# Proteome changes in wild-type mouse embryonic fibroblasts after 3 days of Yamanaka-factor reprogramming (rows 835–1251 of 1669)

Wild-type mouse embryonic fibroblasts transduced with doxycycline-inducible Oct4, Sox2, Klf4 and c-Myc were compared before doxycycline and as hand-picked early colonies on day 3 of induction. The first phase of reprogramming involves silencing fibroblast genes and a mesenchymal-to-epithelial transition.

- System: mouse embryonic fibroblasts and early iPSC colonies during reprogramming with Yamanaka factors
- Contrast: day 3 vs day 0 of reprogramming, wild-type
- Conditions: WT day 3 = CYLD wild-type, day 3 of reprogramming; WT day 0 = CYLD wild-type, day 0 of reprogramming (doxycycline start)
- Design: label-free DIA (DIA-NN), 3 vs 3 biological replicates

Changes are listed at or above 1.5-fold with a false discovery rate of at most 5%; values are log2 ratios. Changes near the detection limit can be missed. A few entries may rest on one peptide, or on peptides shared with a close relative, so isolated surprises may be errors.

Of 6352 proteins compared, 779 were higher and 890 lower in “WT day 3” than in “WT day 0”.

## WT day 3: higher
- Git1 [Q68FF6] [+1.0]
- Chmp1b2 [Q9CQD4] [+1.0]
- Tars1 [Q9D0R2] [+0.9]
- Xpnpep3 [B7ZMP1] [+0.9]
- Ppp1cc [P63087] [+0.9]
- Dus3l [Q91XI1] [+0.9]
- Pald1 [P70261] [+0.9]
- Abce1 [P61222] [+0.9]
- Gnl3 [Q8CI11] [+0.9]
- Herc1 [E9PZP8] [+0.9]
- Mthfd1 [Q922D8] [+0.9]
- Hspbap1 [Q8BK58] [+0.9]
- Bsg [P18572] [+0.9]
- Map2k7 [Q8CE90] [+0.9]
- Suclg2 [Q9Z2I8] [+0.9]
- Aacs [Q9D2R0] [+0.9]
- Gtf2f1 [Q3THK3] [+0.9]
- Map2 [P20357] [+0.9]
- Slc25a15 [Q9WVD5] [+0.9]
- Fkbp3 [Q62446] [+0.9]
- Cryz [P47199] [+0.9]
- Klc4 [Q9DBS5] [+0.9]
- Cmtr2 [Q8BWQ4] [+0.9]
- Polr1c [P52432] [+0.9]
- Lsm7 [Q9CQQ8] [+0.9]
- Strap [Q9Z1Z2] [+0.9]
- Ngdn [Q9DB96] [+0.9]
- Ube2v1/Ube2v2 [Q9CZY3] [+0.9]
- Agap3 [Q8VHH5] [+0.9]
- G6pdx [Q00612] [+0.9]
- Chd1 [P40201] [+0.9]
- Snrpf [P62307] [+0.9]
- Gpd1l [Q3ULJ0] [+0.9]
- Atad3a [Q925I1] [+0.9]
- Nolc1 [E9Q5C9] [+0.9]
- Mthfd2 [P18155] [+0.9]
- Nsfl1c [Q9CZ44] [+0.9]
- Cab39/Cab39l [Q06138] [+0.9]
- Nab1 [Q61122] [+0.9]
- Rbm39 [Q8VH51] [+0.9]
- Pdss1 [Q33DR2] [+0.9]
- Rhot2 [Q8JZN7] [+0.9]
- Uba1 [Q02053] [+0.9]
- Spr [Q64105] [+0.9]
- Blmh [Q8R016] [+0.9]
- Pwp1 [Q99LL5] [+0.9]
- Pcbp1/Pcbp2 [P60335] [+0.9]
- Asns [Q61024] [+0.9]
- Pcna [P17918] [+0.9]
- Ptcd3 [Q14C51] [+0.9]
- Pals2 [Q9JLB0] [+0.9]
- Mrpl45 [Q9D0Q7] [+0.9]
- Otud6b [Q8K2H2] [+0.9]
- Gprc5a [Q8BHL4] [+0.9]
- Srsf6 [Q3TWW8] [+0.9]
- Uchl5 [Q9WUP7] [+0.9]
- Gapvd1 [Q6PAR5] [+0.9]
- Pde12 [Q3TIU4] [+0.9]
- Ogt [Q8CGY8] [+0.9]
- Rcor1 [Q8CFE3] [+0.9]
- Acot1/Acot2 [O55137] [+0.9]
- Qser1 [A0A338P6K9] [+0.9]
- Pacs1 [Q8K212] [+0.9]
- Slc25a13 [Q9QXX4] [+0.9]
- Utp18 [Q5SSI6] [+0.9]
- Plcd3 [Q8K2J0] [+0.9]
- Mphosph10 [Q810V0] [+0.9]
- Mis18bp1 [Q80WQ8] [+0.9]
- Myorg [Q69ZQ1] [+0.9]
- Crip2 [Q9DCT8] [+0.9]
- Mrpl13 [Q9D1P0] [+0.9]
- Esf1 [Q3V1V3] [+0.9]
- Sec14l1 [A8Y5H7] [+0.9]
- Mrm3 [Q5ND52] [+0.9]
- Xrcc6 [P23475] [+0.9]
- Tsr1 [Q5SWD9] [+0.9]
- Gga2 [Q6P5E6] [+0.9]
- Impdh2 [P24547] [+0.9]
- Pdcd4 [Q61823] [+0.9]
- Sae1 [Q9R1T2] [+0.9]
- Ppm1g [Q61074] [+0.9]
- Ddx56 [Q9D0R4] [+0.9]
- Drg1/Drg2 [P32233] [+0.9]
- Eif2d [Q61211] [+0.9]
- Dnajc2 [P54103] [+0.9]
- Ide [Q9JHR7] [+0.9]
- Psmb6 [Q60692] [+0.9]
- Emb [P21995] [+0.9]
- Tra2a [Q6PFR5] [+0.9]
- Vps33b [P59016] [+0.9]
- Nol6 [Q8R5K4] [+0.9]
- Usp36 [B1AQJ2] [+0.9]
- Ahsa1 [Q8BK64] [+0.9]
- Mars1 [Q68FL6] [+0.9]
- Ak3 [Q9WTP7] [+0.9]
- Helz [Q6DFV5] [+0.9]
- Fsaf1 [Q8CIL4] [+0.9]
- Zcchc7 [B1AX39] [+0.9]
- Vps51 [Q3UVL4] [+0.9]
- Grsf1 [Q8C5Q4] [+0.9]
- Surf2 [P09926] [+0.9]
- Commd4 [Q9CQ02] [+0.9]
- Irf3 [P70671] [+0.9]
- Dnajc7 [Q9QYI3] [+0.8]
- Usp15 [Q8R5H1] [+0.8]
- Polr3c [Q9D483] [+0.8]
- Ddi2 [A2ADY9] [+0.8]
- Rnmt [Q9D0L8] [+0.8]
- Bcor [Q8CGN4] [+0.8]
- Hsph1 [Q61699] [+0.8]
- Nelfcd [Q922L6] [+0.8]
- Polr1b [P70700] [+0.8]
- Rb1 [P13405] [+0.8]
- Sbno1 [Q689Z5] [+0.8]
- Ddx31 [Q6NZQ2] [+0.8]
- Ruvbl2 [Q9WTM5] [+0.8]
- Usp24 [B1AY13] [+0.8]
- Metap1 [Q8BP48] [+0.8]
- Ddx21 [Q9JIK5] [+0.8]
- Rif1 [Q6PR54] [+0.8]
- Cct8 [P42932] [+0.8]
- Apeh [Q8R146] [+0.8]
- Lyar [Q08288] [+0.8]
- Capn1 [O35350] [+0.8]
- Qrsl1 [Q9CZN8] [+0.8]
- Wars1 [P32921] [+0.8]
- Tnpo3 [Q6P2B1] [+0.8]
- Dnajc17 [Q91WT4] [+0.8]
- Ttc7a [Q8BGB2] [+0.8]
- Nol9 [Q3TZX8] [+0.8]
- Tfrc [Q62351] [+0.8]
- Tpcn1 [Q9EQJ0] [+0.8]
- Tcp1 [P11983] [+0.8]
- Mrps25 [Q9D125] [+0.8]
- Xpo1 [Q6P5F9] [+0.8]
- Mrps35 [Q8BJZ4] [+0.8]
- Eif2b4 [Q61749] [+0.8]
- Pfkl [P12382] [+0.8]
- Gadd45gip1 [Q9CR59] [+0.8]
- Sars2 [Q9JJL8] [+0.8]
- Pnpt1 [Q8K1R3] [+0.8]
- Ttc4 [Q8R3H9] [+0.8]
- Abraxas1 [Q8BPZ8] [+0.8]
- Shmt2 [Q9CZN7] [+0.8]
- Slc29a1 [Q9JIM1] [+0.8]
- Prps2 [Q9CS42] [+0.8]
- Blvra [Q9CY64] [+0.8]
- Gan [Q8CA72] [+0.8]
- Pabpc2 [G5E8X2] [+0.8]
- Elac2 [Q80Y81] [+0.8]
- Herc4 [Q6PAV2] [+0.8]
- UPF0488 protein C8orf33 homolog (Q3U6N9) [+0.8]
- Rsl24d1 [Q99L28] [+0.8]
- Cct6a/Cct6b [P80317] [+0.8]
- Luc7l [Q9CYI4] [+0.8]
- Rnps1 [Q99M28] [+0.8]
- Rcl1 [Q9JJT0] [+0.8]
- Hmg20b [Q9Z104] [+0.8]
- Srsf3 [P84104] [+0.8]
- UPF0688 protein C1orf174 homolog (Q80WR5) [+0.8]
- Dock9 [Q8BIK4] [+0.8]
- Nup37 [Q9CWU9] [+0.8]
- Hsp90ab1 [P11499] [+0.8]
- Idi1 [P58044] [+0.8]
- Ube2o [Q6ZPJ3] [+0.8]
- Krt7 [Q9DCV7] [+0.8]
- Nrf1 [Q9WU00] [+0.8]
- Hmbs [P22907] [+0.8]
- Txnl1 [Q8CDN6] [+0.8]
- Nectin1 [Q9JKF6] [+0.8]
- Slc7a5 [Q9Z127] [+0.8]
- Gopc [Q8BH60] [+0.8]
- Nop14 [Q8R3N1] [+0.8]
- Agpat5 [Q9D1E8] [+0.8]
- Ola1 [Q9CZ30] [+0.8]
- Aasdhppt [Q9CQF6] [+0.8]
- Pdcd11 [Q6NS46] [+0.8]
- Ipo7 [Q9EPL8] [+0.8]
- Naa15 [Q80UM3] [+0.8]
- Sirt7 [Q8BKJ9] [+0.8]
- Clpp [O88696] [+0.8]
- Lars1 [Q8BMJ2] [+0.7]
- Aimp2 [Q8R010] [+0.7]
- Mipep [A6H611] [+0.7]
- Prpsap2/Prpsap1 [Q8R574] [+0.7]
- Grwd1 [Q810D6] [+0.7]
- Znf330 [Q922H9] [+0.7]
- Eif2b5 [Q8CHW4] [+0.7]
- Mrpl37 [Q921S7] [+0.7]
- Exosc9 [Q9JHI7] [+0.7]
- Ormdl1/Ormdl2 [Q921I0] [+0.7]
- Pdcd2 [P46718] [+0.7]
- Dcaf13 [Q6PAC3] [+0.7]
- Timm50 [Q9D880] [+0.7]
- Ints4 [Q8CIM8] [+0.7]
- Cstf1 [Q99LC2] [+0.7]
- Xrcc5 [P27641] [+0.7]
- Aldh18a1 [Q9Z110] [+0.7]
- Txn2 [P97493] [+0.7]
- Dnaja3 [Q99M87] [+0.7]
- Kri1 [Q8VDQ9] [+0.7]
- Tiprl [Q8BH58] [+0.7]
- Syne2 [Q6ZWQ0] [+0.7]
- Polr1d [P97304] [+0.7]
- Snupn [Q80W37] [+0.7]
- Gtf3c4 [Q8BMQ2] [+0.7]
- Afdn [Q9QZQ1] [+0.7]
- Gemin8 [Q8BHE1] [+0.7]
- Cct3 [P80318] [+0.7]

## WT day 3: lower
- Stom [P54116] [-1.3]
- Pdlim2 [Q8R1G6] [-1.3]
- Gpat3/Gpat4 [Q8C0N2] [-1.3]
- Ccdc90b [Q8C3X2] [-1.3]
- Slc8a1 [P70414] [-1.3]
- Flna [Q8BTM8] [-1.3]
- Itga11 [P61622] [-1.3]
- Mecp2 [Q9Z2D6] [-1.3]
- Gja1 [P23242] [-1.3]
- Myh10/Myh9 [Q61879] [-1.3]
- Purb/Pura [O35295] [-1.3]
- C2cd2 [E9Q3C1] [-1.2]
- Slc5a3 [Q9JKZ2] [-1.2]
- Gsn [P13020] [-1.2]
- Peg3 [Q3URU2] [-1.2]
- Slc9a1 [Q61165] [-1.2]
- Uqcc4 [Q6RUT7] [-1.2]
- Myadm [O35682] [-1.2]
- Lztfl1 [Q9JHQ5] [-1.2]
- Acsl4 [Q9QUJ7] [-1.2]
- Tusc3/Magt1 [Q8BTV1] [-1.2]
- Dapk3 [O54784] [-1.2]
- Ndufa8 [Q9DCJ5] [-1.2]
- Pkd2 [O35245] [-1.2]
- Ctdsp1 [P58466] [-1.2]
- Plekhf1 [Q3TB82] [-1.2]
- Cers2 [Q924Z4] [-1.2]
- Rab34 [Q64008] [-1.2]
- App [P12023] [-1.2]
- Tpm2 [P58774] [-1.2]
- Ndufa11 [Q9D8B4] [-1.2]
- Helz2 [E9QAM5] [-1.2]
- Pls1 [Q3V0K9] [-1.2]
- Smarcc2 [Q6PDG5] [-1.2]
- Cobll1 [Q3UMF0] [-1.2]
- Gns [Q8BFR4] [-1.2]
- Specc1l [Q2KN98] [-1.2]
- Lpar1 [P61793] [-1.2]
- Il1rap [Q61730] [-1.2]
- Sting1 [Q3TBT3] [-1.2]
- Ndufa1 [O35683] [-1.2]
- Lman2l [P59481] [-1.2]
- Bace1 [P56818] [-1.2]
- Rnf43 [Q5NCP0] [-1.2]
- Ext2 [P70428] [-1.2]
- Ephb2 [P54763] [-1.2]
- Ghdc [Q99J23] [-1.2]
- Kdelr1/Kdelr2 [Q99JH8] [-1.2]
- Cep41 [Q99NF3] [-1.2]
- Cep170 [Q6A065] [-1.2]
- Tmtc3 [Q8BRH0] [-1.2]
- Tmed3 [Q78IS1] [-1.2]
- Kank2 [Q8BX02] [-1.2]
- Cpne2 [P59108] [-1.2]
- Ifngr1 [P15261] [-1.2]
- Plxna1 [P70206] [-1.2]
- Plat [P11214] [-1.2]
- Galnt1 [O08912] [-1.2]
- Asah1 [Q9WV54] [-1.2]
- Slc25a24 [Q8BMD8] [-1.2]
- Bmp1 [P98063] [-1.2]
- Nipsnap2 [O55126] [-1.2]
- Unc5b [Q8K1S3] [-1.2]
- Ebag9 [Q9D0V7] [-1.2]
- Actn4/Actn1 [P57780] [-1.2]
- Wls [Q6DID7] [-1.2]
- Dpm1 [O70152] [-1.2]
- Myh9 [Q8VDD5] [-1.2]
- Tmlhe [Q91ZE0] [-1.2]
- Sccpdh [Q8R127] [-1.2]
- Gorasp1/Gorasp2 [Q91X51] [-1.2]
- Mgat2 [Q921V5] [-1.2]
- Pura [P42669] [-1.2]
- Ubxn4 [Q8VCH8] [-1.2]
- Cdh2 [P15116] [-1.2]
- Cox7c [P17665] [-1.2]
- Chid1 [Q922Q9] [-1.2]
- Tmem106b [Q80X71] [-1.2]
- Renbp [P82343] [-1.2]
- Ppfibp1 [Q8C8U0] [-1.2]
- Fkbp7 [O54998] [-1.2]
- Gnai1/Gnai2 [B2RSH2] [-1.2]
- Snrnp27 [Q8K194] [-1.2]
- Rbpj [P31266] [-1.1]
- Diaph3 [Q9Z207] [-1.1]
- Pls3 [Q99K51] [-1.1]
- Alx4/Prrx1/Shox2 [O35137] [-1.1]
- Kdr [P35918] [-1.1]
- Pex14 [Q9R0A0] [-1.1]
- Micall2 [Q3TN34] [-1.1]
- Snx30 [Q8CE50] [-1.1]
- Tacc1 [Q6Y685] [-1.1]
- Tmem131 [O70472] [-1.1]
- Pbxip1 [Q3TVI8] [-1.1]
- Dad1 [P61804] [-1.1]
- Eps8 [Q08509] [-1.1]
- Rtn4 [Q99P72] [-1.1]
- Ppp1r2 [Q9DCL8] [-1.1]
- Man2a1 [P27046] [-1.1]
- Por [P37040] [-1.1]
- Bcas3 [Q8CCN5] [-1.1]
- Rhob [P62746] [-1.1]
- Jam3 [Q9D8B7] [-1.1]
- Tcaf2 [Q921K8] [-1.1]
- Lrrc15 [Q80X72] [-1.1]
- Abhd12 [Q99LR1] [-1.1]
- Yeats4 [Q9CR11] [-1.1]
- Stx8 [O88983] [-1.1]
- Arhgef40 [Q3UPH7] [-1.1]
- Tmx1 [Q8VBT0] [-1.1]
- Flt1 [P35969] [-1.1]
- Fosl1 [P48755] [-1.1]
- Lamtor3 [O88653] [-1.1]
- Sipa1l3 [G3X9J0] [-1.1]
- Sec63 [Q8VHE0] [-1.1]
- Itgb3 [O54890] [-1.1]
- Tax1bp3 [Q9DBG9] [-1.1]
- Dis3l2 [Q8CI75] [-1.1]
- Rasa3 [Q60790] [-1.1]
- Lactb [Q9EP89] [-1.1]
- Kirrel1 [Q80W68] [-1.1]
- Sec62 [Q8BU14] [-1.1]
- Arhgef17 [Q80U35] [-1.1]
- Tes [P47226] [-1.1]
- Tcf3 [P15806] [-1.1]
- Rcn3 [Q8BH97] [-1.1]
- Amfr [Q9R049] [-1.1]
- Irs1 [P35569] [-1.1]
- Kgd4 [Q9CQX8] [-1.1]
- Tomm20 [Q9DCC8] [-1.1]
- Decr2 [Q9WV68] [-1.1]
- Abl1 [P00520] [-1.1]
- Mff [Q6PCP5] [-1.1]
- Txndc5 [Q91W90] [-1.1]
- Pdlim7 [Q3TJD7] [-1.1]
- Prkaca [P05132] [-1.1]
- Magt1 [Q9CQY5] [-1.1]
- Sfxn3 [Q91V61] [-1.1]
- Prr14 [Q7TPN9] [-1.1]
- Clptm1 [Q8VBZ3] [-1.1]
- Gba1 [P17439] [-1.1]
- Dhrs4 [Q99LB2] [-1.1]
- Hexb [P20060] [-1.1]
- Cirbp [P60824] [-1.1]
- Gosr1 [O88630] [-1.1]
- Fndc3a [Q8BX90] [-1.1]
- Hint3 [Q9CPS6] [-1.1]
- Pja2 [Q80U04] [-1.1]
- Gnpda2 [Q9CRC9] [-1.1]
- Flnb [Q80X90] [-1.0]
- Tns3 [Q5SSZ5] [-1.0]
- Ppp1r13l [Q5I1X5] [-1.0]
- Mgat1 [P27808] [-1.0]
- Coa5 [Q99M07] [-1.0]
- Col3a1 [P08121] [-1.0]
- Cracdl [E9Q3M9] [-1.0]
- Fgd3 [O88842] [-1.0]
- Hs2st1 [Q8R3H7] [-1.0]
- Ugdh [O70475] [-1.0]
- Rab2a [P53994] [-1.0]
- Atp6v0a2 [P15920] [-1.0]
- Phf3 [B2RQG2] [-1.0]
- Tspan6 [O70401] [-1.0]
- Tmf1 [B9EKI3] [-1.0]
- Src [P05480] [-1.0]
- Kiaa1671 [Q8BRV5] [-1.0]
- Gaa [P70699] [-1.0]
- Sec22b [O08547] [-1.0]
- Hexa [P29416] [-1.0]
- Ergic1 [Q9DC16] [-1.0]
- Arpc5l [Q9D898] [-1.0]
- Casp6 [O08738] [-1.0]
- Bnip2 [O54940] [-1.0]
- Cpsf7 [Q8BTV2] [-1.0]
- Smim15 [Q3UTD9] [-1.0]
- Pdzrn3 [Q69ZS0] [-1.0]
- Col4a1 [P02463] [-1.0]
- Atp6v0a1 [Q9Z1G4] [-1.0]
- Ezr/Msn/Rdx [P26040] [-1.0]
- Nfat5 [Q9WV30] [-1.0]
- Parp3 [Q3ULW8] [-1.0]
- Erbin [Q80TH2] [-1.0]
- Poln [Q7TQ07] [-1.0]
- Tpm4 [Q6IRU2] [-1.0]
- Rin1 [Q921Q7] [-1.0]
- Irf2bpl [Q8K3X4] [-1.0]
- Daam1 [Q8BPM0] [-1.0]
- Ifitm3 [Q9CQW9] [-1.0]
- Sumf1 [Q8R0F3] [-1.0]
- Fzd7 [Q61090] [-1.0]
- Arsa [P50428] [-1.0]
- Crtap [Q9CYD3] [-1.0]
- Mia3 [Q8BI84] [-1.0]
- Sass6 [Q80UK7] [-1.0]
- Tor1aip1 [Q921T2] [-1.0]
- Cthrc1 [Q9D1D6] [-1.0]
- Manf [Q9CXI5] [-1.0]
- Celf1/Celf2 [P28659] [-1.0]
- Actn1 [Q7TPR4] [-1.0]
- Nfix/Nfia [P70257] [-1.0]
- Ikbip [Q9DBZ1] [-1.0]
- Dag1 [Q62165] [-1.0]
- Cdc42ep1 [Q91W92] [-1.0]
- Slc1a4 [O35874] [-1.0]
- Spg11 [Q3UHA3] [-1.0]
- Traf7 [Q922B6] [-1.0]
- Plaur [P35456] [-1.0]
- Syne1 [Q6ZWR6] [-1.0]